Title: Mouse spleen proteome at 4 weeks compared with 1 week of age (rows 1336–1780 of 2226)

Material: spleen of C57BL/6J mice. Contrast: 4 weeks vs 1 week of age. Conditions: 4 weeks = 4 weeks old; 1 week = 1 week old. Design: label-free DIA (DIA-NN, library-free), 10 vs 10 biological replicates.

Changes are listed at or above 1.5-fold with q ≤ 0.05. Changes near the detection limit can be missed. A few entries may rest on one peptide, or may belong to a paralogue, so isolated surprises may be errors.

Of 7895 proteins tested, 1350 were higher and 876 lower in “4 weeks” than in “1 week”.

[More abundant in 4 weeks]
gene name	protein	fold change	replicates agreeing
Plg	Plasminogen	2×	10/10
Dynll1	Dynein light chain 1, cytoplasmic	2×	10/10
Eml4	Echinoderm microtubule-associated protein-like 4	2×	10/10
Actr3	Actin-related protein 3	2×	10/10
Actn1	Alpha-actinin-1	2×	10/10
Psd4	PH and SEC7 domain-containing protein 4	2×	10/10
Camk1d	Calcium/calmodulin-dependent protein kinase type 1D	2×	10/10
Snx20	Sorting nexin-20	2×	10/10
Abcg1	ATP-binding cassette sub-family G member 1	2×	10/10
Rimoc1	RAB7A-interacting MON1-CCZ1 complex subunit 1	2×	10/10
Prkar1b	cAMP-dependent protein kinase type I-beta regulatory subunit	2×	9/9
Blk	Tyrosine-protein kinase Blk	2×	10/10
Rras	Ras-related protein R-Ras	2×	10/10
Serpinb9	Leukocyte elastase inhibitor	2×	10/10
Cmtm6	CKLF-like MARVEL transmembrane domain-containing protein 6	2×	10/10
Cacna2d1	Voltage-dependent calcium channel subunit alpha-2/delta-1	2×	10/10
Adap2	Arf-GAP with dual PH domain-containing protein 2	2×	10/10
Cutc	Copper homeostasis protein cutC homolog	2×	10/10
Gfra2	GDNF family receptor alpha-2	2×	10/10
Fyn	Tyrosine-protein kinase Fyn	2×	10/10
Anxa5	Annexin A5	2×	10/10
Rab32	Ras-related protein Rab-32	2×	10/10
Celf2	CUGBP Elav-like family member 2	2×	10/10
Madd	MAP kinase-activating death domain protein	2×	10/10
Utp23	rRNA-processing protein UTP23 homolog	2×	10/10
Aim2	Interferon-inducible protein AIM2	2×	10/10
Pdlim4	PDZ and LIM domain protein 4	2×	10/10
Lyz2	Lysozyme C-2	2×	10/10
Atp1b1	Sodium/potassium-transporting ATPase subunit beta-1	2×	10/10
Hexa	Beta-hexosaminidase subunit alpha	2×	10/10
Sntb1	Beta-1-syntrophin	2×	10/10
Samd9l	Sterile alpha motif domain-containing protein 9-like	2×	10/10
Vasp	Vasodilator-stimulated phosphoprotein	2×	10/10
Fabp4	Fatty acid-binding protein, adipocyte	2×	9/10
Igkv1-135	Immunoglobulin kappa variable 1-135	2×	10/10
Ptpn1	Tyrosine-protein phosphatase non-receptor type 1	2×	10/10
Dglucy	D-glutamate cyclase, mitochondrial	2×	10/10
Entpd1	Ectonucleoside triphosphate diphosphohydrolase 1	2×	10/10
Dhx57	Putative ATP-dependent RNA helicase DHX57	2×	10/10
C2cd6	Cation channel sperm-associated targeting subunit tau	2×	3/3
Ing1	Inhibitor of growth protein 1	2×	10/10
Arhgef18	Rho guanine nucleotide exchange factor 18	2×	10/10
Grk2	Beta-adrenergic receptor kinase 1	2×	10/10
Igkv2-137	Immunoglobulin kappa chain variable 2-137	2×	10/10
Tlr3	Toll-like receptor 3	2×	10/10
Tbc1d10a	TBC1 domain family member 10A	2×	10/10
Gstk1	Glutathione S-transferase kappa 1	2×	10/10
Plac8	Placenta-specific gene 8 protein	2×	10/10
Aldh3a2	Aldehyde dehydrogenase family 3 member A2	2×	10/10
Cfh	Complement factor H	2×	10/10
Dennd1b	DENN domain-containing protein 1B	2×	10/10
Isg15	Ubiquitin-like protein ISG15	2×	10/10
Idh1	Isocitrate dehydrogenase [NADP] cytoplasmic	2×	10/10
Sgcd	Delta-sarcoglycan	2×	10/10
Itgad	Integrin alpha-D	2×	10/10
Niban1	Protein Niban 1	1.9×	10/10
Iqgap3	IQ motif-containing GTPase-activating protein 3	1.9×	8/9
Rassf4	Ras association domain-containing protein 4	1.9×	10/10
Tdrd7	Tudor domain-containing protein 7	1.9×	10/10
Cd163	Scavenger receptor cysteine-rich type 1 protein M130	1.9×	10/10
Twf2	Twinfilin-2	1.9×	10/10
Psme2	Proteasome activator complex subunit 2	1.9×	10/10
Hexb	Beta-hexosaminidase subunit beta	1.9×	10/10
Bri3	Membrane protein BRI3	1.9×	10/10
Arhgap27	Rho GTPase-activating protein 27	1.9×	10/10
Sh2d1a	SH2 domain-containing protein 1A	1.9×	10/10
Treml1	Trem-like transcript 1 protein	1.9×	10/10
Tyk2	Non-receptor tyrosine-protein kinase TYK2	1.9×	10/10
Prkca	Protein kinase C alpha type	1.9×	10/10
Abhd6	Monoacylglycerol lipase ABHD6	1.9×	10/10
Sirpa	Tyrosine-protein phosphatase non-receptor type substrate 1	1.9×	10/10
Sh3bgrl2	SH3 domain-binding glutamic acid-rich-like protein 2	1.9×	10/10
Galk2	N-acetylgalactosamine kinase	1.9×	10/10
Clu	Clusterin	1.9×	10/10
Slc25a45	Solute carrier family 25 member 45	1.9×	10/10
Pawr	PRKC apoptosis WT1 regulator protein	1.9×	10/10
Nol12	Nucleolar protein 12	1.9×	5/5
Lrrfip1	Leucine-rich repeat flightless-interacting protein 1	1.9×	10/10
Cnn1	Calponin-1	1.9×	10/10
Cnn2	Calponin-2	1.9×	10/10
Padi4	Protein-arginine deiminase type-4	1.9×	10/10
Irak4	Interleukin-1 receptor-associated kinase 4	1.9×	10/10
Pura	Transcriptional activator protein Pur-alpha	1.9×	10/10
Lgals3	Galectin-3	1.9×	10/10
Nradd	Death domain-containing membrane protein NRADD	1.9×	9/10
Fhl1	Four and a half LIM domains protein 1	1.9×	10/10
Glud1	Glutamate dehydrogenase 1, mitochondrial	1.9×	10/10
Icoslg	ICOS ligand	1.9×	10/10
Selenos	Selenoprotein S	1.9×	10/10
Csad	Cysteine sulfinic acid decarboxylase	1.9×	10/10
Taar5	Trace amine-associated receptor 5	1.9×	10/10
Rps6ka5	Ribosomal protein S6 kinase alpha-5	1.9×	10/10
Tcof1	Treacle protein	1.9×	10/10
Cd9	CD9 antigen	1.9×	10/10
F13a1	Coagulation factor XIII A chain	1.9×	10/10
Malt1	Mucosa-associated lymphoid tissue lymphoma translocation protein 1 homolog	1.9×	9/10
Trim12c	Tripartite motif-containing 12C	1.9×	10/10
Ano10	Anoctamin-10	1.9×	10/10
Prpsap2	Phosphoribosyl pyrophosphate synthase-associated protein 2	1.9×	10/10
Fmod	Fibromodulin	1.9×	10/10
Coro2a	Coronin-2A	1.9×	10/10
Tppp	Tubulin polymerization-promoting protein	1.9×	10/10
Pdxk	Pyridoxal kinase	1.9×	10/10
Myom3	Myomesin-3	1.9×	10/10
Dbnl	Drebrin-like protein	1.9×	10/10
Rab29	Ras-related protein Rab-7L1	1.9×	10/10
Ighv5-17	Immunoglobulin heavy variable 5-17	1.9×	10/10
Fhip1b	FHF complex subunit HOOK-interacting protein 1B	1.9×	8/8
C1qc	Complement C1q subcomponent subunit C	1.9×	10/10
Map3k5	Mitogen-activated protein kinase kinase kinase 5	1.9×	10/10
Gp9	Platelet glycoprotein IX	1.9×	10/10
Trbc1	T cell receptor beta, constant region 1	1.9×	10/10
Otulinl	Inactive ubiquitin thioesterase OTULINL	1.9×	10/10
Glipr1	Glioma pathogenesis-related protein 1	1.9×	9/9
Rabep2	Rab GTPase-binding effector protein 2	1.9×	10/10
Arhgef15	Rho guanine nucleotide exchange factor 15	1.9×	7/7
Pycard	Apoptosis-associated speck-like protein containing a CARD	1.9×	10/10
Slc4a2	Anion exchange protein 2	1.9×	10/10
Pxk	PX domain-containing protein kinase-like protein	1.9×	10/10
Lpp	Lipoma-preferred partner homolog	1.9×	10/10
Sfxn3	Sideroflexin-3	1.9×	10/10
Wdr1	WD repeat-containing protein 1	1.9×	10/10
Qprt	Nicotinate-nucleotide pyrophosphorylase [carboxylating]	1.9×	10/10
Tha1	L-threonine aldolase	1.9×	10/10
Fgd3	FYVE, RhoGEF and PH domain-containing protein 3	1.9×	10/10
Sh2d3c	SH2 domain-containing protein 3C	1.9×	10/10
Alox5ap	Arachidonate 5-lipoxygenase-activating protein	1.9×	10/10
Ttc38	Tetratricopeptide repeat protein 38	1.9×	10/10
Tor1aip1	Torsin-1A-interacting protein 1	1.9×	10/10
Slc25a11	Mitochondrial 2-oxoglutarate/malate carrier protein	1.9×	10/10
Lmf1	Lipase maturation factor 1	1.9×	10/10
Npepl1	Probable aminopeptidase NPEPL1	1.9×	10/10
Pls1	Plastin-1	1.9×	10/10
C6	Complement component C6	1.9×	5/5
S100a10	Protein S100-A10	1.9×	10/10
Lasp1	LIM and SH3 domain protein 1	1.9×	10/10
Dap	Death-associated protein 1	1.9×	5/5
Cxxc5	CXXC-type zinc finger protein 5	1.9×	5/5
Lnpep	Leucyl-cystinyl aminopeptidase	1.9×	10/10
Gng2	Guanine nucleotide-binding protein G(I)/G(S)/G(O) subunit gamma-2	1.8×	10/10
Rab21	Ras-related protein Rab-21	1.8×	10/10
Lrrc25	Leucine-rich repeat-containing protein 25	1.8×	10/10
Gmfg	Glia maturation factor gamma	1.8×	10/10
Pde6b	Rod cGMP-specific 3',5'-cyclic phosphodiesterase subunit beta	1.8×	10/10
Ncoa3	Nuclear receptor coactivator 3	1.8×	10/10
Alyref2	Aly/REF export factor 2	1.8×	10/10
Soat1	Sterol O-acyltransferase 1	1.8×	10/10
Ctsz	Cathepsin Z	1.8×	10/10
Esyt1	Extended synaptotagmin-1	1.8×	10/10
Helz2	3'-5' exoribonuclease HELZ2	1.8×	10/10
Dhcr7	7-dehydrocholesterol reductase	1.8×	10/10
Ftl1	Ferritin light chain 1	1.8×	10/10
Rap1gap2	Rap1 GTPase-activating protein 2	1.8×	10/10
Pi4k2a	Phosphatidylinositol 4-kinase type 2-alpha	1.8×	10/10
Cc2d1a	Coiled-coil and C2 domain-containing protein 1A	1.8×	10/10
Wasf2	Actin-binding protein WASF2	1.8×	10/10
Ncf1	Neutrophil cytosol factor 1	1.8×	10/10
Procr	Endothelial protein C receptor	1.8×	10/10
Pak1	Serine/threonine-protein kinase PAK 1	1.8×	10/10
Smoc2	SPARC-related modular calcium-binding protein 2	1.8×	10/10
Gdi1	Rab GDP dissociation inhibitor alpha	1.8×	10/10
Uap1l1	UDP-N-acetylhexosamine pyrophosphorylase-like protein 1	1.8×	10/10
Nt5c	5'(3')-deoxyribonucleotidase, cytosolic type	1.8×	10/10
Pip4p1	Type 1 phosphatidylinositol 4,5-bisphosphate 4-phosphatase	1.8×	10/10
Pitpna	Phosphatidylinositol transfer protein alpha isoform	1.8×	10/10
Ikbkb	Inhibitor of nuclear factor kappa-B kinase subunit beta	1.8×	10/10
P2rx7	P2X purinoceptor 7	1.8×	10/10
Tecpr1	Tectonin beta-propeller repeat-containing protein 1	1.8×	10/10
Nmi	N-myc-interactor	1.8×	10/10
Mthfsl	5-formyltetrahydrofolate cyclo-ligase	1.8×	10/10
Gsdmd	Gasdermin-D	1.8×	10/10
Psap	Prosaposin	1.8×	10/10
Irgm1	Immunity-related GTPase family M protein 1	1.8×	10/10
Anxa6	Annexin A6	1.8×	10/10
Nbeal2	Neurobeachin-like protein 2	1.8×	10/10
Rasgrp2	RAS guanyl-releasing protein 2	1.8×	10/10
Cd151	CD151 antigen	1.8×	10/10
Ggct	Gamma-glutamylcyclotransferase	1.8×	10/10
Sgpl1	Sphingosine-1-phosphate lyase 1	1.8×	10/10
Dffb	DNA fragmentation factor subunit beta	1.8×	10/10
Hps5	BLOC-2 complex member HPS5	1.8×	10/10
Marco	Macrophage receptor MARCO	1.8×	10/10
Myof	Myoferlin	1.8×	10/10
Eml2	Echinoderm microtubule-associated protein-like 2	1.8×	10/10
Oasl1	2'-5'-oligoadenylate synthase-like protein 1	1.8×	10/10
Itpr1	Inositol 1,4,5-trisphosphate-gated calcium channel ITPR1	1.8×	10/10
Rab27b	Ras-related protein Rab-27B	1.8×	10/10
Rp2	Protein XRP2	1.8×	10/10
Plpp6	Polyisoprenoid diphosphate/phosphate phosphohydrolase PLPP6	1.8×	9/9
Tbxa2r	Thromboxane A2 receptor	1.8×	10/10
Pip4k2b	Phosphatidylinositol 5-phosphate 4-kinase type-2 beta	1.8×	10/10
Lum	Lumican	1.8×	10/10
Gja1	Gap junction alpha-1 protein	1.8×	10/10
Zfp62	Zinc finger protein 62	1.8×	10/10
Nox3	NADPH oxidase 3	1.8×	10/10
Slc37a4	Solute carrier family 37 (glucose-6-phosphate transporter), member 4	1.8×	10/10
Asl	Argininosuccinate lyase	1.8×	10/10
Jund	Transcription factor JunD	1.8×	10/10
Stard3nl	STARD3 N-terminal-like protein	1.8×	10/10
Ifi35	Interferon-induced 35 kDa protein homolog	1.8×	10/10
Rem1	GTP-binding protein REM 1	1.8×	9/10
Man1a1	Mannosyl-oligosaccharide 1,2-alpha-mannosidase IA	1.8×	10/10
Slc25a22	Mitochondrial glutamate carrier 1	1.8×	10/10
Zfp872	Zinc finger protein 872	1.8×	10/10
Cygb	Cytoglobin	1.8×	10/10
Frzb	Secreted frizzled-related protein 3	1.8×	7/8
Syngr2	Synaptogyrin-2	1.8×	6/8
Apobr	Apolipoprotein B receptor	1.8×	10/10
Npff	Pro-FMRFamide-related neuropeptide FF	1.8×	10/10
Card19	Caspase recruitment domain-containing protein 19	1.8×	10/10
Stat3	Signal transducer and activator of transcription 3	1.8×	10/10
Pml	Protein PML	1.8×	10/10
Inpp4a	Inositol polyphosphate-4-phosphatase type I A	1.8×	10/10
Ccl19	C-C motif chemokine 19	1.8×	10/10
Cmpk2	UMP-CMP kinase 2, mitochondrial	1.8×	10/10
Entpd2	Ectonucleoside triphosphate diphosphohydrolase 2	1.8×	10/10
As3mt	Arsenite methyltransferase	1.8×	10/10
Dguok	Deoxyguanosine kinase, mitochondrial	1.8×	10/10
Inpp5f	Phosphatidylinositide phosphatase SAC2	1.8×	10/10
Farp2	FERM, ARHGEF and pleckstrin domain-containing protein 2	1.8×	7/8
Sult1a1	Sulfotransferase 1A1	1.8×	9/9
Srr	Serine racemase	1.8×	10/10
Grk6	G protein-coupled receptor kinase 6	1.8×	10/10

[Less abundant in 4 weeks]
gene	name	fold change	replicates agreeing
Q3U6N9	UPF0488 protein C8orf33 homolog	1.6×	3/3
Micall2	MICAL-like protein 2	1.6×	10/10
Kcnn4	Intermediate conductance calcium-activated potassium channel protein 4	1.6×	7/7
Natd1	Protein NATD1	1.6×	10/10
Bag6	Large proline-rich protein BAG6	1.6×	10/10
Ehhadh	Peroxisomal bifunctional enzyme	1.6×	9/10
Ptrh2	Peptidyl-tRNA hydrolase 2, mitochondrial	1.6×	10/10
Ark2n	Protein ARK2N	1.6×	10/10
Mark4	MAP/microtubule affinity-regulating kinase 4	1.6×	8/8
Eci2	Enoyl-CoA delta isomerase 2	1.6×	10/10
Shmt2	Serine hydroxymethyltransferase, mitochondrial	1.6×	10/10
Hpn	Serine protease hepsin	1.6×	7/7
Cenpt	Centromere protein T	1.6×	10/10
Igf2r	Cation-independent mannose-6-phosphate receptor	1.6×	10/10
Trappc6a	Trafficking protein particle complex subunit 6A	1.6×	6/6
Gpx8	Probable glutathione peroxidase 8	1.6×	9/9
Psat1	Phosphoserine aminotransferase	1.6×	10/10
Ptdss2	Phosphatidylserine synthase 2	1.6×	10/10
Sirt1	NAD-dependent protein deacetylase sirtuin-1	1.6×	10/10
Hhla1	HERV-H LTR-associating protein 1 homolog	1.6×	2/2
Tusc1	Tumor suppressor candidate gene 1 protein homolog	1.6×	10/10
Cox11	Cytochrome c oxidase assembly protein COX11, mitochondrial	1.6×	8/8
Tcf3	Transcription factor E2-alpha	1.6×	10/10
Nolc1	Nucleolar and coiled-body phosphoprotein 1	1.6×	10/10
Mtg1	Mitochondrial ribosome-associated GTPase 1	1.6×	6/7
Haus7	HAUS augmin-like complex subunit 7	1.6×	10/10
Acot1	Acyl-coenzyme A thioesterase 1	1.6×	9/9
Pex7	Peroxisomal targeting signal 2 receptor	1.6×	10/10
Tbce	Tubulin-specific chaperone E	1.6×	10/10
Pias4	E3 SUMO-protein ligase PIAS4	1.6×	10/10
Dhrs4	Dehydrogenase/reductase SDR family member 4	1.6×	10/10
Phf10	PHD finger protein 10	1.6×	10/10
Orc4	Origin recognition complex subunit 4	1.6×	10/10
Mlh1	DNA mismatch repair protein Mlh1	1.6×	10/10
Uri1	Unconventional prefoldin RPB5 interactor	1.6×	10/10
Gcfc2	Intron Large complex component GCFC2	1.6×	9/9
Abcf2	ATP-binding cassette sub-family F member 2	1.6×	10/10
Fbxo30	F-box only protein 30	1.6×	9/10
Csde1	Cold shock domain-containing protein E1	1.6×	10/10
Rab3il1	Guanine nucleotide exchange factor for Rab-3A	1.6×	10/10
Ube2t	Ubiquitin-conjugating enzyme E2 T	1.6×	10/10
Reps2	RalBP1-associated Eps domain-containing protein 2	1.6×	7/7
Rps28	Small ribosomal subunit protein eS28	1.6×	10/10
Atg4a	Cysteine protease ATG4A	1.6×	8/9
Ppic	Peptidyl-prolyl cis-trans isomerase C	1.6×	10/10
Dhfr	Dihydrofolate reductase	1.6×	10/10
Txnrd2	Thioredoxin reductase 2, mitochondrial	1.6×	10/10
Bola1	BolA-like protein 1	1.6×	10/10
Plekhj1	Pleckstrin homology domain-containing family J member 1	1.6×	10/10
Tnrc6b	Trinucleotide repeat-containing gene 6B protein	1.6×	10/10
Tsen15	tRNA-splicing endonuclease subunit Sen15	1.6×	3/3
Rnf123	E3 ubiquitin-protein ligase RNF123	1.6×	10/10
Col1a1	Collagen alpha-1(I) chain	1.6×	10/10
Gnl3	Guanine nucleotide-binding protein-like 3	1.6×	10/10
Bnip3	BCL2/adenovirus E1B 19 kDa protein-interacting protein 3	1.6×	9/10
Fabp5	Fatty acid-binding protein 5	1.6×	10/10
Itga8	Integrin alpha-8	1.6×	10/10
Itgb2l	Integrin beta-2-like protein	1.6×	10/10
Aldh1a7	Aldehyde dehydrogenase, cytosolic 1	1.6×	10/10
Atl2	Atlastin-2	1.6×	10/10
Ptprf	Receptor-type tyrosine-protein phosphatase F	1.6×	4/4
Tshz1	Teashirt homolog 1	1.6×	6/7
Amfr	E3 ubiquitin-protein ligase AMFR	1.6×	10/10
Ciao2a	Cytosolic iron-sulfur assembly component 2A	1.6×	10/10
Phactr4	Phosphatase and actin regulator 4	1.6×	10/10
Ipo11	Importin-11	1.6×	10/10
Adam10	Disintegrin and metalloproteinase domain-containing protein 10	1.6×	10/10
Clpx	ATP-dependent clpX-like chaperone, mitochondrial	1.6×	10/10
Cpped1	Serine/threonine-protein phosphatase CPPED1	1.6×	10/10
Upf3b	UPF3 regulator of nonsense transcripts homolog B (yeast)	1.6×	10/10
Ell	RNA polymerase II elongation factor ELL	1.6×	10/10
Ugt2b36	UDP-glucuronosyltransferase	1.6×	9/9
Nme6	Nucleoside diphosphate kinase 6	1.6×	10/10
Paat	ATPase PAAT	1.6×	9/9
Plaat3	Phospholipase A and acyltransferase 3	1.6×	10/10
Txlna	Alpha-taxilin	1.6×	10/10
Psme3	Proteasome activator complex subunit 3	1.6×	10/10
Fubp3	Far upstream element (FUSE)-binding protein 3	1.6×	10/10
Mrpl51	Large ribosomal subunit protein mL51	1.6×	9/9
Golph3l	Golgi phosphoprotein 3-like	1.6×	10/10
Nup50	Nuclear pore complex protein Nup50	1.6×	10/10
Dmtn	Dematin	1.6×	10/10
Gss	Glutathione synthetase	1.6×	10/10
Lamb1	Laminin subunit beta-1	1.6×	10/10
Prdx2	Peroxiredoxin-2	1.6×	10/10
Larp4b	La-related protein 4B	1.6×	10/10
Ypel5	Protein yippee-like 5	1.6×	10/10
Get4	Golgi to ER traffic protein 4 homolog	1.6×	10/10
Immp1l	Mitochondrial inner membrane protease subunit 1	1.6×	4/4
Eif2a	Eukaryotic translation initiation factor 2A	1.6×	10/10
Ctbp2	C-terminal-binding protein 2	1.6×	10/10
Poldip2	Polymerase delta-interacting protein 2	1.6×	10/10
Gigyf2	GRB10-interacting GYF protein 2	1.6×	10/10
Pnisr	Arginine/serine-rich protein PNISR	1.6×	10/10
Gtpbp2	GTP-binding protein 2	1.6×	10/10
Urgcp	Up-regulator of cell proliferation	1.6×	8/9
Trim27	Zinc finger protein RFP	1.6×	10/10
Rnf4	E3 ubiquitin-protein ligase RNF4	1.6×	9/9
Txnl1	Thioredoxin-like protein 1	1.6×	10/10
Amd2/Amd1	S-adenosylmethionine decarboxylase proenzyme 2	1.6×	4/4
Aven	Cell death regulator Aven	1.6×	10/10
Mrps22	Small ribosomal subunit protein mS22	1.6×	10/10
Gart	Trifunctional purine biosynthetic protein adenosine-3	1.6×	10/10
Armcx3	Armadillo repeat-containing X-linked protein 3	1.6×	7/7
Abhd5	1-acylglycerol-3-phosphate O-acyltransferase ABHD5	1.6×	7/7
Kmt5a	N-lysine methyltransferase KMT5A	1.6×	10/10
Khdrbs3	KH domain-containing, RNA-binding, signal transduction-associated protein 3	1.6×	10/10
Pold3	DNA polymerase delta subunit 3	1.6×	10/10
Mad2l1bp	MAD2L1-binding protein	1.6×	9/10
Abt1	Activator of basal transcription 1	1.6×	10/10
Haus5	HAUS augmin-like complex subunit 5	1.6×	10/10
Hgh1	Protein HGH1 homolog	1.6×	10/10
Tmem247	Transmembrane protein 247	1.6×	7/7
Tmx4	Thioredoxin-related transmembrane protein 4	1.6×	10/10
Notch2	Neurogenic locus notch homolog protein 2	1.6×	10/10
Med20	Mediator of RNA polymerase II transcription subunit 20	1.6×	9/9
Cars1	Cysteine--tRNA ligase, cytoplasmic	1.6×	10/10
Naa80	N-alpha-acetyltransferase 80	1.6×	8/10
Ipo5	Importin-5	1.6×	10/10
Gemin5	Gem-associated protein 5	1.6×	10/10
Mrto4	mRNA turnover protein 4 homolog	1.6×	10/10
Knop1	Lysine-rich nucleolar protein 1	1.6×	8/8
Scoc	Short coiled-coil protein	1.6×	6/6
Npm1	Nucleophosmin	1.6×	10/10
Dda1	DET1- and DDB1-associated protein 1	1.6×	10/10
G3bp1	Ras GTPase-activating protein-binding protein 1	1.6×	10/10
Rps27l	Small ribosomal subunit protein eS27-like	1.6×	10/10
Mre11	Double-strand break repair protein MRE11	1.5×	10/10
Ttk	Dual specificity protein kinase TTK	1.5×	9/9
Riok3	Serine/threonine-protein kinase RIO3	1.5×	10/10
Nap1l1	Nucleosome assembly protein 1-like 1	1.5×	10/10
Lyrm4	LYR motif-containing protein 4	1.5×	10/10
Haus3	HAUS augmin-like complex subunit 3	1.5×	10/10
Mnat1	CDK-activating kinase assembly factor MAT1	1.5×	10/10
Slc16a1	Monocarboxylate transporter 1	1.5×	10/10
Polr1c	DNA-directed RNA polymerases I and III subunit RPAC1	1.5×	10/10
Coq4	Ubiquinone biosynthesis protein COQ4 homolog, mitochondrial	1.5×	3/3
Tbc1d24	TBC1 domain family member 24	1.5×	8/10
Tnpo2	Transportin-2	1.5×	10/10
Rhag	Ammonium transporter Rh type A	1.5×	8/10
Acsl6	Long-chain-fatty-acid--CoA ligase 6	1.5×	10/10
Ccdc174	Coiled-coil domain-containing protein 174	1.5×	5/5
Clybl	Citramalyl-CoA lyase, mitochondrial	1.5×	10/10
Ddx39a	ATP-dependent RNA helicase DDX39A	1.5×	10/10
Cdc6	Cell division control protein 6 homolog	1.5×	7/7
Mettl1	tRNA (guanine-N(7)-)-methyltransferase	1.5×	10/10
Ciao1	Probable cytosolic iron-sulfur protein assembly protein CIAO1	1.5×	10/10
Cdk7	Cyclin-dependent kinase 7	1.5×	10/10
Hjurp	Holliday junction recognition protein	1.5×	2/2
Dipk2a	Divergent protein kinase domain 2A	1.5×	3/3
Guf1	Translation factor Guf1, mitochondrial	1.5×	10/10
Ncl	Nucleolin	1.5×	10/10
Nip7	60S ribosome subunit biogenesis protein NIP7 homolog	1.5×	10/10
Smarcc1	SWI/SNF complex subunit SMARCC1	1.5×	10/10
Gadd45gip1	Large ribosomal subunit protein mL64	1.5×	10/10
Ubr5	E3 ubiquitin-protein ligase UBR5	1.5×	10/10
Ckap4	Cytoskeleton-associated protein 4	1.5×	10/10
Hnrnpll	Heterogeneous nuclear ribonucleoprotein L-like	1.5×	10/10
Desi1	Desumoylating isopeptidase 1	1.5×	10/10
Abhd10	Palmitoyl-protein thioesterase ABHD10, mitochondrial	1.5×	9/9
Rspry1	RING finger and SPRY domain-containing protein 1	1.5×	9/9
Pbx1	Pre-B-cell leukemia transcription factor 1	1.5×	10/10
Rplp2	Large ribosomal subunit protein P2	1.5×	10/10
Gde1	Glycerophosphodiester phosphodiesterase 1	1.5×	8/9
Zbtb7a	Zinc finger and BTB domain-containing protein 7A	1.5×	10/10
Dnajb1	DnaJ homolog subfamily B member 1	1.5×	10/10
Nvl	Nuclear valosin-containing protein-like	1.5×	10/10
Rps18	Small ribosomal subunit protein uS13	1.5×	10/10
Ddx19a	ATP-dependent RNA helicase DDX19A	1.5×	10/10
Nde1	Nuclear distribution protein nudE homolog 1	1.5×	10/10
Spen	Msx2-interacting protein	1.5×	9/9
Hpf1	Histone PARylation factor 1	1.5×	10/10
Cnot4	CCR4-NOT transcription complex subunit 4	1.5×	10/10
Nfia	Nuclear factor 1 A-type	1.5×	8/10
Clcn3	H(+)/Cl(-) exchange transporter 3	1.5×	9/9
Lrrc40	Leucine-rich repeat-containing protein 40	1.5×	10/10
Tab3	TGF-beta-activated kinase 1 and MAP3K7-binding protein 3	1.5×	6/6
Pycr2	Pyrroline-5-carboxylate reductase 2	1.5×	10/10
Prkdc	DNA-dependent protein kinase catalytic subunit	1.5×	10/10
Eif3k	Eukaryotic translation initiation factor 3 subunit K	1.5×	10/10
Ncoa4	Nuclear receptor coactivator 4	1.5×	6/6
Pa2g4	Proliferation-associated protein 2G4	1.5×	10/10
Pecr	Peroxisomal trans-2-enoyl-CoA reductase	1.5×	9/10
Tdrd3	Tudor domain-containing protein 3	1.5×	10/10
Rps20	Small ribosomal subunit protein uS10	1.5×	10/10
Eya3	Protein phosphatase EYA3	1.5×	10/10
Nsun2	RNA cytosine C(5)-methyltransferase NSUN2	1.5×	10/10
Nek1	Serine/threonine-protein kinase Nek1	1.5×	8/9
Txlng	Gamma-taxilin	1.5×	10/10
Rpsa	Small ribosomal subunit protein uS2	1.5×	10/10
Pbrm1	Protein polybromo-1	1.5×	10/10
Nt5c2	Cytosolic purine 5'-nucleotidase	1.5×	10/10
Mcm10	Protein MCM10 homolog	1.5×	8/9
Fbxo3	F-box only protein 3	1.5×	10/10
Cntnap5c	Contactin-associated protein like 5-3	1.5×	5/7
Slc16a10	Monocarboxylate transporter 10	1.5×	10/10
Prpf18	Pre-mRNA-splicing factor 18	1.5×	10/10
Pc	Pyruvate carboxylase, mitochondrial	1.5×	9/10
Ube2e3	Ubiquitin-conjugating enzyme E2 E3	1.5×	10/10
Cenpx	Centromere protein X	1.5×	7/7
Klf3	Krueppel-like factor 3	1.5×	10/10
Mettl27	Methyltransferase-like 27	1.5×	10/10
Rps29	Small ribosomal subunit protein uS14	1.5×	10/10
Kin	DNA/RNA-binding protein KIN17	1.5×	10/10
Mrpl40	Large ribosomal subunit protein mL40	1.5×	10/10
Casp2	Caspase-2	1.5×	9/10
Tbl3	Transducin beta-like protein 3	1.5×	10/10
Igfbp4	Insulin-like growth factor-binding protein 4	1.5×	7/8
Ppp1r37	Protein phosphatase 1 regulatory subunit 37	1.5×	9/9
Gatm	Glycine amidinotransferase, mitochondrial	1.5×	10/10
Frmd5	FERM domain-containing protein 5	1.5×	9/9
Med9	Mediator of RNA polymerase II transcription subunit 9	1.5×	10/10
Reep6	Receptor expression-enhancing protein 6	1.5×	9/9
Isca1	Iron-sulfur cluster assembly 1 homolog, mitochondrial	1.5×	9/10
Mrpl18	Large ribosomal subunit protein uL18m	1.5×	10/10
Mrps17	Small ribosomal subunit protein uS17m	1.5×	10/10
Gars1	Glycine--tRNA ligase	1.5×	10/10
St3gal6	Type 2 lactosamine alpha-2,3-sialyltransferase	1.5×	10/10
Tdp2	Tyrosyl-DNA phosphodiesterase 2	1.5×	10/10
Bcl2l13	Bcl-2-like protein 13	1.5×	10/10
Atxn2	Ataxin-2	1.5×	10/10
Pelo	Protein pelota homolog	1.5×	10/10